## Mus musculus Ada Adenosine deaminase [P03958] (entries 1 to 151 of 303)

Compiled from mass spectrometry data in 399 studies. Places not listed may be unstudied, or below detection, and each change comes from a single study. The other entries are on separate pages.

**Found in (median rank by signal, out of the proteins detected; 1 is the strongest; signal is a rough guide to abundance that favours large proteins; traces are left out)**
* saliva — #18 of 2700 (1 study)
* liver sinusoidal endothelial cells — #210 of 6500 (1 study)
* liver endothelial cells — #170 of 4100 (1 study)
* jejunum — #240 of 5400 (3 studies, 200 to 440)
* Hoxb8-derived neutrophils — #250 of 3900 (1 study)
* thymus — #390 of 7800 (3 studies, 170 to 460)
* oral lavage — #64 of 200 (1 study)
* feces (microbial community with Mus musculus) — #120 of 530 (2 studies, 100 to 130)
* intestine — #440 of 6000 (4 studies, 170 to 1900)
* germinal vesicle oocytes — #350 of 3800 (2 studies, 340 to 370)
* cecal contents (microbial community with Mus musculus) — #260 of 1800 (1 study)
* 1-cell embryo — #270 of 2000 (2 studies, 180 to 360)
* peritoneal mast cells — #430 of 4700 (1 study)
* stomach — #540 of 7700 (3 studies, 69 to 990)
* 2-cell embryo — #270 of 1800 (2 studies, 200 to 340)
* 8-cell embryo — #290 of 1900 (4 studies, 160 to 700)
* oocytes and preimplantation embryos — #340 of 2600 (1 study)
* 4-cell embryo — #280 of 1700 (4 studies, 150 to 510)
* late 2-cell embryo — #540 of 5200 (2 studies, 520 to 560)
* splenic red pulp macrophages — #600 of 6400 (1 study)
* small intestine — #580 of 5200 (3 studies, 82 to 890)
* cortical thymic epithelial cells — #440 of 2900 (1 study)
* late 1-cell embryo — #600 of 5200 (2 studies, 580 to 630)
* MII oocytes — #550 of 3800 (4 studies, 150 to 730)
* full-grown oocytes — #530 of 3200 (2 studies, 180 to 870)
* morula — #460 of 2400 (4 studies, 280 to 640)
* metaphase II oocytes — #380 of 1600 (1 study)
* oocytes — #420 of 2000 (8 studies, middle half 140 to 830)
* intestinal juice — #180 of 360 (1 study)
* bone marrow neutrophils — #610 of 3700 (4 studies, 310 to 1000)
* J774A.1 cells — #780 of 5900 (1 study)
* lung neutrophils — #640 of 4000 (2 studies, 220 to 1100)
* N9 microglia — #830 of 6300 (1 study)
* spinal cord macrophages — #960 of 8400 (1 study)
* spleen — #850 of 6300 (12 studies, middle half 650 to 1500)
* calvaria — #740 of 4600 (1 study)
* pelvis — #890 of 6100 (1 study)
* blastocyst — #760 of 4200 (5 studies, 510 to 1200)
* sublingual gland — #790 of 3900 (1 study)
* large intestine — #1100 of 7300 (1 study)
* bone marrow — #870 of 4400 (4 studies, 450 to 1200)
* forearm bone — #1000 of 6400 (1 study)
* glomerular endothelial cells — #860 of 4000 (1 study)
* bone marrow pro/pre-B cells — #880 of 4200 (1 study)
* hematopoietic stem cells — #990 of 5100 (2 studies, 580 to 1400)
* mini-oocytes — #1100 of 6000 (1 study)
* femur — #1100 of 6200 (1 study)
* pre-B cells — #780 of 3000 (2 studies, 720 to 840)
* mast cells — #1200 of 6600 (1 study)
* activated splenocytes — #1100 of 5000 (1 study)
* lineage-negative bone marrow cells — #950 of 4000 (1 study)
* BMA3.1A7 cells — #1200 of 5500 (1 study)
* leukemia stem cells — #1300 of 6100 (2 studies)
* submandibular gland — #1000 of 3900 (1 study)
* blood progenitor cells — #1500 of 8300 (1 study)
* LM3 cells — #1300 of 5800 (1 study)
* E0771 cells — #1300 of 6000 (1 study)
* MH22a cells — #1400 of 6300 (1 study)
* gonadal adipose tissue — #1400 of 6400 (1 study)
* lymph node T cells — #1500 of 7000 (1 study)
* CD4+ T cells — #1500 of 6600 (8 studies, middle half 1300 to 1800)
* pancreatic ductal adenocarcinoma xenograft (Homo sapiens with Mus musculus) — #970 of 2800 (1 study)
* glomeruli — #1800 of 9700 (1 study)
* kidney glomerulus — #1800 of 8800 (1 study)
* MEF cells — #1400 of 5100 (1 study)
* synovial fluid cells — #1100 of 3100 (1 study)
* reprogrammed hepatocytes — #1200 of 3800 (1 study)
* immortalized bone marrow-derived macrophages — #1500 of 5400 (2 studies, 690 to 2200)
* AML cells — #1500 of 5600 (1 study)
* spleen T cells — #1200 of 3300 (1 study)
* preosteoclasts — #1500 of 5600 (1 study)
* ileum — #1300 of 3800 (2 studies, 470 to 2100)
* Hoxb8 progenitor cells — #1400 of 4800 (1 study)
* lung tumor — #1400 of 4400 (1 study)
* T cells — #1700 of 6800 (2 studies, 620 to 2900)
* CD8+ T cells — #1700 of 6600 (13 studies, middle half 1500 to 1800)
* pericytes — #1500 of 5000 (1 study)
* naive CD8+ T cells — #1500 of 4700 (2 studies, 1300 to 1700)
* preMegE bone marrow progenitors — #1400 of 4200 (1 study)
* gastruloids — #1600 of 5000 (1 study)
* NIH-3T3 cells — #1700 of 5800 (4 studies, 1500 to 2300)
* blood basophils — #1400 of 3700 (1 study)
* neuroblastoma tumor — #2000 of 8200 (2 studies, 1200 to 2900)
* colonic mucus — #880 of 1500 (1 study)
* reticulocytes — #1000 of 2000 (1 study)
* naive CD4+ T cells — #1400 of 3800 (3 studies, 1000 to 3100)
* gonadal white adipocytes — #2000 of 7600 (1 study)
* granulosa cells — #1300 of 3200 (1 study)
* peritoneal exudate cells — #1600 of 4700 (1 study)
* Ba/F3 cells — #1700 of 5300 (2 studies, 1600 to 1900)
* cytotoxic T cells — #2000 of 6600 (5 studies, 1200 to 2300)
* posterior presomitic mesoderm — #2100 of 7400 (1 study)
* monocytic MDSCs — #1000 of 1900 (1 study)
* pancreatic epithelial cells — #1800 of 5400 (1 study)
* small intestine epithelium — #1700 of 4200 (2 studies, 1100 to 2200)
* calvarial osteoblasts — #1800 of 4800 (1 study)
* tenocytes — #2000 of 6200 (1 study)
* kidney abscess (Mus musculus with Staphylococcus aureus) — #1200 of 2100 (1 study)
* blood myeloid cells — #2000 of 6000 (1 study)
* intestinal epithelial cells — #2200 of 7300 (1 study)
* colon epithelial cells — #2100 of 6800 (3 studies, 1800 to 3400)
* colon — #1700 of 4400 (8 studies, middle half 1500 to 2400)
* preCFU-E bone marrow progenitors — #1700 of 4400 (1 study)
* urine — #1200 of 2000 (1 study)
* aortic root — #1300 of 2400 (1 study)
* RAW264.7 cells — #1900 of 5300 (3 studies, 870 to 2000)
* pancreas — #2400 of 7400 (2 studies, 1900 to 2800)
* intestinal organoids — #2000 of 5300 (2 studies, 1300 to 2700)
* bEnd.3 cells — #2000 of 5300 (2 studies, 1800 to 2200)
* aorta — #1900 of 4600 (2 studies, 1700 to 2100)
* Th2 cells — #2300 of 7200 (2 studies, 2300 to 2400)
* cortical astrocytes — #2200 of 6500 (1 study)
* bone marrow monocytes — #1800 of 4100 (1 study)
* spleen B cells — #2200 of 5900 (2 studies, 2000 to 2300)
* T-cell blasts — #1800 of 4100 (1 study)
* mammary tumor cells — #1500 of 2800 (2 studies, 1400 to 1600)
* colon (Mus musculus with Citrobacter rodentium) — #2000 of 4700 (1 study)
* cortical cultures (Mus musculus with Human alphaherpesvirus 1) — #1900 of 4100 (1 study)
* anterior presomitic mesoderm — #2500 of 7500 (1 study)
* ovary — #2400 of 6900 (2 studies, 2200 to 2700)
* paw skin — #2500 of 6900 (2 studies, 2400 to 2600)
* CGR8 cells — #2300 of 6000 (1 study)
* subcutaneous white adipose tissue — #2300 of 6100 (3 studies, 1000 to 2800)
* Pfa1 cells — #1900 of 4100 (1 study)
* embryonic fibroblasts — #2200 of 5500 (21 studies, middle half 1600 to 2600)
* cecum — #2000 of 4200 (1 study)
* lung — #2500 of 6300 (14 studies, middle half 1800 to 2900)
* glomerulus — #2200 of 5100 (4 studies, 990 to 2600)
* BV-2 cells — #2800 of 8100 (1 study)
* fibroblasts — #2500 of 6400 (2 studies, 2200 to 2800)
* Hepa 1-6 cells — #2800 of 7800 (1 study)
* skin — #2300 of 5500 (2 studies, 1500 to 3100)
* marginal zone B cells — #2200 of 4900 (1 study)
* cancer-associated fibroblasts — #2300 of 5500 (1 study)
* splenic marginal zone B cells — #2200 of 4900 (1 study)
* cortical cultures — #2100 of 4200 (1 study)
* mammary xenograft tumor (Homo sapiens with Mus musculus) — #2900 of 8100 (1 study)
* GT1-7 cells — #2000 of 3700 (1 study)
* somites — #2800 of 7500 (1 study)
* B cells — #2500 of 6000 (3 studies, 2000 to 3900)
* activated B cells — #2900 of 7800 (2 studies, 2200 to 3600)
* activated CD4+ T cells — #2200 of 4600 (2 studies)
* pluripotent stem cells — #2800 of 7000 (1 study)
* skin fibroblasts — #2500 of 5400 (1 study)
* γδT17 cells — #2600 of 6100 (1 study)
* embryonic stem cells — #2500 of 5300 (16 studies, middle half 2200 to 2700)
* C2C12 cells — #2600 of 6100 (2 studies, 2000 to 3200)
* distal colon — #2600 of 6000 (1 study)
* kidney — #2800 of 6600 (13 studies, middle half 2600 to 3200)
* bone marrow inflammatory monocytes — #2800 of 6700 (1 study)
* NSC-34 cells — #2700 of 6300 (1 study)